# Arabidopsis thaliana LQY1 (Protein disulfide-isomerase LQY1, chloroplastic) [Q8GSJ6]

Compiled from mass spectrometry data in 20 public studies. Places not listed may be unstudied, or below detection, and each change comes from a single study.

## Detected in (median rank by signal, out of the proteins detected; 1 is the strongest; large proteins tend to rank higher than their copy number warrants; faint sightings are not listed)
  leaf  rank 1100 of 3000 (7 studies, 450 to 1800)
  seedling  rank 2100 of 5400 (3 studies, 2100 to 2300)
  shoot  rank 2200 of 4800 (2 studies, 2100 to 2200)
  rosette  rank 2000 of 3600 (2 studies, 670 to 3400)
  whole plant  rank 3600 of 10000 (1 study)
  leaf epidermis (Arabidopsis thaliana with Fusarium graminearum)  rank 2400 of 3600 (1 study)

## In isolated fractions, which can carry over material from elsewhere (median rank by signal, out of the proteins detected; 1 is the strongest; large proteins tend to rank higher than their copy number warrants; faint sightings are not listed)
  leaf, thylakoid membranes  rank 280 of 1500 (2 studies, 220 to 330)

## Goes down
  pNHP1 line vs wild type — leaves of 28-day-old Arabidopsis thaliana plants — 1.7-fold (n=3)
  pNHP2 line vs wild type — leaves of 28-day-old Arabidopsis thaliana plants — 1.6-fold (n=3)
  8 h high light vs normal light — leaves of 5-week-old Arabidopsis thaliana Col-0 plants — 2.2-fold (n=4)
  var1-1 mutant vs wild type, under cold stress at 12 °C — whole Arabidopsis thaliana plants — quantified only in WT cold (n=3)
  proUBQ10::sfGFP-MfnG (OMY-producing) vs wild type — shoots of 14-day-old Arabidopsis thaliana seedlings grown on MS Gelzan plates — 1.7-fold (n=3)
  carbon starvation vs control with carbon, in atg5 knockout — Arabidopsis thaliana plants — 1.5-fold (n=4)
  carbon starvation vs control with carbon, in atg7 knockout — Arabidopsis thaliana plants — 2.1-fold (n=4)
  nitrogen starvation vs control with nitrogen, in atg7 knockout — Arabidopsis thaliana plants — 1.9-fold (n=4)
  nitrogen starvation vs control with nitrogen, in atg8 nine-gene mutant — Arabidopsis thaliana plants — 2.1-fold (n=4)

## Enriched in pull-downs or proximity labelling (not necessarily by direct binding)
  SAG101-YFP pull-down vs YFP alone — GFP-trap pull-downs from rosette leaves of Arabidopsis thaliana 6 h after Pf0-1 avrRps4 infiltration — 4-fold (n=4)